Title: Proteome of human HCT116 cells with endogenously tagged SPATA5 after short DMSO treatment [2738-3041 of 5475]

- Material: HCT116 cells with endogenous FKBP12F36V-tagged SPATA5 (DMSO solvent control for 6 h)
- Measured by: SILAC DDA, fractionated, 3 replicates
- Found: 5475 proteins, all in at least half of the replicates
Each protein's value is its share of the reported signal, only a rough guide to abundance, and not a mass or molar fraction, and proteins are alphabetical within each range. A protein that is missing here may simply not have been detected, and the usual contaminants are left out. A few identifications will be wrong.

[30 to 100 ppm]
gene	protein
ACBD3	Golgi resident protein GCP60
ACBD5	Acyl-CoA-binding domain-containing protein 5
ACSL1	Long-chain-fatty-acid--CoA ligase 1
ADD1	Alpha-adducin
ADO	2-aminoethanethiol dioxygenase
AKAP1	A-kinase anchor protein 1, mitochondrial
ANKRD17	Ankyrin repeat domain-containing protein 17
ARMCX3	Armadillo repeat-containing X-linked protein 3
ARPC5	Actin-related protein 2/3 complex subunit 5
ATE1	Arginyl-tRNA--protein transferase 1
ATP5MF	ATP synthase F(0) complex subunit f, mitochondrial
ATP6V0D1	V-type proton ATPase subunit d 1
CARMIL1	F-actin-uncapping protein LRRC16A
CGN	Cingulin
CLASP1	CLIP-associating protein 1
CNOT3	CCR4-NOT transcription complex subunit 3
CRAT	Carnitine O-acetyltransferase
CTSC	Dipeptidyl peptidase 1
CUL4A	Cullin-4A
CUL5	Cullin-5
CWC27	Spliceosome-associated protein CWC27 homolog
DDAH1	N(G),N(G)-dimethylarginine dimethylaminohydrolase 1
DDX50	ATP-dependent RNA helicase DDX50
DHX40	Probable ATP-dependent RNA helicase DHX40
DIP2B	Disco-interacting protein 2 homolog B
DNAJC19	Mitochondrial import inner membrane translocase subunit TIM14
DR1	Protein Dr1
DRG2	Developmentally-regulated GTP-binding protein 2
EHHADH	Peroxisomal bifunctional enzyme
EIF2B3	Translation initiation factor eIF2B subunit gamma
EIF2B5	Translation initiation factor eIF2B subunit epsilon
ERBIN	Erbin
ERCC2	General transcription and DNA repair factor IIH helicase subunit XPD
EXD2	Exonuclease 3'-5' domain-containing protein 2
EXOSC8	Exosome complex component RRP43
FANCI	Fanconi anemia group I protein
FAR1	Fatty acyl-CoA reductase 1
FBXL18	F-box/LRR-repeat protein 18
FDX1	Adrenodoxin, mitochondrial
FHIT	Bis(5'-adenosyl)-triphosphatase
FKBP15	FK506-binding protein 15
FUCA1	Tissue alpha-L-fucosidase
GET4	Golgi to ER traffic protein 4 homolog
GLTP	Glycolipid transfer protein
GNAS	Guanine nucleotide-binding protein G(s) subunit alpha isoforms short
GOLGA5	Golgin subfamily A member 5
GTF2E1	General transcription factor IIE subunit 1
GTF3C1	General transcription factor 3C polypeptide 1
HAGH	Hydroxyacylglutathione hydrolase, mitochondrial
HLTF	Helicase-like transcription factor
HSPA13	Heat shock 70 kDa protein 13
INTS3	Integrator complex subunit 3
IPO11	Importin-11
ISY1	Pre-mRNA-splicing factor ISY1 homolog
KDSR	3-ketodihydrosphingosine reductase
KLK6	Kallikrein-6
L1CAM	Neural cell adhesion molecule L1
LAMB3	Laminin subunit beta-3
LEMD2	LEM domain-containing protein 2
LIMS1	LIM and senescent cell antigen-like-containing domain protein 1
LRRC40	Leucine-rich repeat-containing protein 40
LRRC57	Leucine-rich repeat-containing protein 57
LSM14B	Protein LSM14 homolog B
LYPLAL1	Lysophospholipase-like protein 1
MMTAG2	Multiple myeloma tumor-associated protein 2
MRPL45	Large ribosomal subunit protein mL45
MT-ATP8	ATP synthase F(0) complex subunit 8
NDRG3	Protein NDRG3
NDUFB5	NADH dehydrogenase [ubiquinone] 1 beta subcomplex subunit 5, mitochondrial
NECAP2	Adaptin ear-binding coat-associated protein 2
NIT1	Deaminated glutathione amidase
NLRP2	NACHT, LRR and PYD domains-containing protein 2
NOM1	Nucleolar MIF4G domain-containing protein 1
ORC2	Origin recognition complex subunit 2
PAAF1	Proteasomal ATPase-associated factor 1
PAPSS2	Bifunctional 3'-phosphoadenosine 5'-phosphosulfate synthase 2
PBK	Lymphokine-activated killer T-cell-originated protein kinase
PIGS	GPI-anchor transamidase component PIGS
PIK3C2A	Phosphatidylinositol 4-phosphate 3-kinase C2 domain-containing subunit alpha
PNO1	RNA-binding protein PNO1
PPHLN1	Periphilin-1
PPIE	Peptidyl-prolyl cis-trans isomerase E
PPP4R2	Serine/threonine-protein phosphatase 4 regulatory subunit 2
PRCC	Proline-rich protein PRCC
PTGFRN	Prostaglandin F2 receptor negative regulator
PWP1	Periodic tryptophan protein 1 homolog
RAB18	Ras-related protein Rab-18
RABGGTA	Geranylgeranyl transferase type-2 subunit alpha
RACGAP1	Rac GTPase-activating protein 1
RFK	Riboflavin kinase
RNF126	E3 ubiquitin-protein ligase RNF126
RPS19BP1	Active regulator of SIRT1
RPUSD2	Pseudouridylate synthase RPUSD2
SARG	Specifically androgen-regulated gene protein
SFXN4	Sideroflexin-4
SLC38A1	Sodium-coupled neutral amino acid symporter 1
SPINT1	Kunitz-type protease inhibitor 1
SPOUT1	28S rRNA (uridine-N(3))-methyltransferase
SRA1	Steroid receptor RNA activator 1
SRSF4	Serine/arginine-rich splicing factor 4
STRN4	Striatin-4
STXBP1	Syntaxin-binding protein 1
SYPL1	Synaptophysin-like protein 1
TFAP2D	Transcription factor AP-2-delta
TIMM10	Mitochondrial import inner membrane translocase subunit Tim10
TIMM21	Mitochondrial import inner membrane translocase subunit Tim21
TMEM201	Transmembrane protein 201
TTC4	Tetratricopeptide repeat protein 4
TTC9C	Tetratricopeptide repeat protein 9C
UBE2V2	Ubiquitin-conjugating enzyme E2 variant 2
UBE4A	Ubiquitin conjugation factor E4 A
UQCR10	Cytochrome b-c1 complex subunit 9
VAV2	Guanine nucleotide exchange factor VAV2
VIRMA	Protein virilizer homolog
WDR89	WD repeat-containing protein 89
WNK1	Serine/threonine-protein kinase WNK1
XPOT	Exportin-T
XRCC1	DNA repair protein XRCC1
ZC3H4	Zinc finger CCCH domain-containing protein 4

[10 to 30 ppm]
symbol	description
ADAM15	Disintegrin and metalloproteinase domain-containing protein 15
AK6	Adenylate kinase isoenzyme 6
ALKBH5	RNA demethylase ALKBH5
AP3M1	AP-3 complex subunit mu-1
APOO	MICOS complex subunit MIC26
ARHGAP12	Rho GTPase-activating protein 12
ARHGAP18	Rho GTPase-activating protein 18
ARHGEF10	Rho guanine nucleotide exchange factor 10
ARID4A	AT-rich interactive domain-containing protein 4A
ARL2	ADP-ribosylation factor-like protein 2
ARPC5L	Actin-related protein 2/3 complex subunit 5-like protein
ARVCF	Splicing regulator ARVCF
ASCC2	Activating signal cointegrator 1 complex subunit 2
ASPH	Aspartyl/asparaginyl beta-hydroxylase
ASPSCR1	Tether containing UBX domain for GLUT4
ASRGL1	Isoaspartyl peptidase/L-asparaginase
ATG5	Autophagy protein 5
ATP6V1H	V-type proton ATPase subunit H
BABAM2	BRISC and BRCA1-A complex member 2
BCL2L1	Bcl-2-like protein 1
BICD1	Protein bicaudal D homolog 1
BOD1L1	Biorientation of chromosomes in cell division protein 1-like 1
BPHL	Serine hydrolase BPHL
BROX	BRO1 domain-containing protein BROX
C2orf69	Mitochondrial protein C2orf69
CBL	E3 ubiquitin-protein ligase CBL
CCNK	Cyclin-K
CDC42BPA	Serine/threonine-protein kinase MRCK alpha
CFAP20	Cilia- and flagella-associated protein 20
CFDP1	Craniofacial development protein 1
COG7	Conserved oligomeric Golgi complex subunit 7
COQ9	Ubiquinone biosynthesis protein COQ9, mitochondrial
CPSF4	Cleavage and polyadenylation specificity factor subunit 4
CRYZL1	Quinone oxidoreductase-like protein 1
CSPG4	Chondroitin sulfate proteoglycan 4
CYBA	Cytochrome b-245 light chain
DDX55	ATP-dependent RNA helicase DDX55
DGKA	Diacylglycerol kinase alpha
DHX29	ATP-dependent RNA helicase DHX29
DPF2	Zinc finger protein ubi-d4
DPH2	2-(3-amino-3-carboxypropyl)histidine synthase subunit 2
DSC2	Desmocollin-2
EHMT2	Histone-lysine N-methyltransferase EHMT2
EIF2B4	Translation initiation factor eIF2B subunit delta
EIF2D	Eukaryotic translation initiation factor 2D
ELMO3	Engulfment and cell motility protein 3
EMC8	ER membrane protein complex subunit 8
EMSY	BRCA2-interacting transcriptional repressor EMSY
ENDOD1	Endonuclease domain-containing 1 protein
ENPP4	Bis(5'-adenosyl)-triphosphatase ENPP4
EPB41	Protein 4.1
ERI1	3'-5' exoribonuclease 1
ESPN	Espin
EXOC4	Exocyst complex component 4
EXOSC2	Exosome complex component RRP4
FIS1	Mitochondrial fission 1 protein
FKBP8	Peptidyl-prolyl cis-trans isomerase FKBP8
FNTA	Protein farnesyltransferase/geranylgeranyltransferase type-1 subunit alpha
FSD1	Fibronectin type III and SPRY domain-containing protein 1
GLB1	Beta-galactosidase
GMPPA	Mannose-1-phosphate guanylyltransferase regulatory subunit alpha
GNAI1	Guanine nucleotide-binding protein G(i) subunit alpha-1
GNL3L	Guanine nucleotide-binding protein-like 3-like protein
GRIPAP1	GRIP1-associated protein 1
H0YC42	Tumor protein D52
HEXA	Beta-hexosaminidase subunit alpha
HIP1	Huntingtin-interacting protein 1
HOOK1	Protein Hook homolog 1
HSD17B8	(3R)-3-hydroxyacyl-CoA dehydrogenase
IFT27	Intraflagellar transport protein 27 homolog
INPP1	Inositol polyphosphate 1-phosphatase
INTS11	Integrator complex subunit 11
INTS4	Integrator complex subunit 4
INTS6	Integrator complex subunit 6
IPO8	Importin-8
ISCU	Iron-sulfur cluster assembly enzyme ISCU
LAMB2	Laminin subunit beta-2
LAMTOR2	Ragulator complex protein LAMTOR2
LCMT1	Leucine carboxyl methyltransferase 1
LDLR	Low-density lipoprotein receptor
LGMN	Legumain
LIG1	DNA ligase 1
LYPLA1	Acyl-protein thioesterase 1
MAPKAPK3	MAP kinase-activated protein kinase 3
MARS2	Methionine--tRNA ligase, mitochondrial
MBD3	Methyl-CpG-binding domain protein 3
MEAK7	MTOR-associated protein MEAK7
MED4	Mediator of RNA polymerase II transcription subunit 4
MEPCE	7SK snRNA methylphosphate capping enzyme
MESD	LRP chaperone MESD
MICALL2	MICAL-like protein 2
MIEN1	Migration and invasion enhancer 1
MRPL20	Large ribosomal subunit protein bL20m
MRPL21	Large ribosomal subunit protein bL21m
MRPL30	Large ribosomal subunit protein uL30m
MRPL32	Large ribosomal subunit protein bL32m
MRPS15	Small ribosomal subunit protein uS15m
MTX3	Metaxin-3
MVB12A	Multivesicular body subunit 12A
NCAPD2	Condensin complex subunit 1
NCAPG	Condensin complex subunit 3
NDC1	Nucleoporin NDC1
NDUFAF1	Complex I intermediate-associated protein 30, mitochondrial
NHSL3	NHS-like protein 3
NMRAL1	NmrA-like family domain-containing protein 1
NOA1	Nitric oxide-associated protein 1
NPTN	Neuroplastin
NUBP1	Cytosolic Fe-S cluster assembly factor NUBP1
NUP37	Nucleoporin Nup37
OSBPL9	Oxysterol-binding protein-related protein 9
OSTF1	Osteoclast-stimulating factor 1
OXSM	3-oxoacyl-[acyl-carrier-protein] synthase, mitochondrial
PALD1	Paladin
PAXX	Protein PAXX
PCID2	PCI domain-containing protein 2
PCYT2	Ethanolamine-phosphate cytidylyltransferase
PLCG2	1-phosphatidylinositol 4,5-bisphosphate phosphodiesterase gamma-2
PLEKHF2	Pleckstrin homology domain-containing family F member 2
PMVK	Phosphomevalonate kinase
POLD1	DNA polymerase delta catalytic subunit
POLE3	DNA polymerase epsilon subunit 3
PQBP1	Polyglutamine-binding protein 1
PRKAA1	5'-AMP-activated protein kinase catalytic subunit alpha-1
PROCR	Endothelial protein C receptor
PTPN12	Tyrosine-protein phosphatase non-receptor type 12
PTPN6	Tyrosine-protein phosphatase non-receptor type 6
PTRH1	Peptidyl-tRNA hydrolase
PYCR3	Pyrroline-5-carboxylate reductase 3
QSOX2	Sulfhydryl oxidase 2
QTRT1	Queuine tRNA-ribosyltransferase catalytic subunit 1
RABEP1	Rab GTPase-binding effector protein 1
RAMAC/RAMACL	RNA guanine-N7 methyltransferase activating subunit
RBM19	Probable RNA-binding protein 19
RBM27	RNA-binding protein 27
RBM6	RNA-binding protein 6
RHEB	GTP-binding protein Rheb
RHOT2	Mitochondrial Rho GTPase 2
RNF2	E3 ubiquitin-protein ligase RING2
RNGTT	mRNA-capping enzyme
RPP40	Ribonuclease P protein subunit p40
RTCA	RNA 3'-terminal phosphate cyclase
RTF1	RNA polymerase-associated protein RTF1 homolog
SAAL1	Protein SAAL1
SCAMP2	Secretory carrier-associated membrane protein 2
SCO2	Protein SCO2 homolog, mitochondrial
SDE2	Splicing regulator SDE2
SIPA1L3	Signal-induced proliferation-associated 1-like protein 3
SLC25A4	ADP/ATP translocase 1
SLC7A1	High affinity cationic amino acid transporter 1
SMARCB1	SWI/SNF-related matrix-associated actin-dependent regulator of chromatin subfamily B member 1
SP100	Nuclear autoantigen Sp-100
SPCS3	Signal peptidase complex subunit 3
SPECC1L	Cytospin-A
SPIN1	Spindlin-1
SPTLC2	Serine palmitoyltransferase 2
STAG2	Cohesin subunit SA-2
STAT3	Signal transducer and activator of transcription 3
STK38L	Serine/threonine-protein kinase 38-like
SUPT4H1	Transcription elongation factor SPT4
SYAP1	Synapse-associated protein 1
SYNE2	Nesprin-2
TACC2	Transforming acidic coiled-coil-containing protein 2
TAOK1	Serine/threonine-protein kinase TAO1
TAX1BP3	Tax1-binding protein 3
TBC1D15	TBC1 domain family member 15
TFCP2	Alpha-globin transcription factor CP2
THOC1	THO complex subunit 1
TMED5	Transmembrane emp24 domain-containing protein 5
TNS4	Tensin-4
TOLLIP	Toll-interacting protein
TOX4	TOX high mobility group box family member 4
TP53I3	Quinone oxidoreductase PIG3
TRIAP1	TP53-regulated inhibitor of apoptosis 1
TRMT61A	tRNA (adenine(58)-N(1))-methyltransferase catalytic subunit TRMT61A
TSPO	Translocator protein
URB2	Unhealthy ribosome biogenesis protein 2 homolog
WDR11	WD repeat-containing protein 11
WDR26	WD repeat-containing protein 26
XPC	DNA repair protein complementing XP-C cells
ZC3H13	Zinc finger CCCH domain-containing protein 13
ZC3H18	Zinc finger CCCH domain-containing protein 18
ZC3HC1	Zinc finger C3HC-type protein 1
ZMYM4	Zinc finger MYM-type protein 4
ZNF512	Zinc finger protein 512
ZNF765	Zinc finger protein 765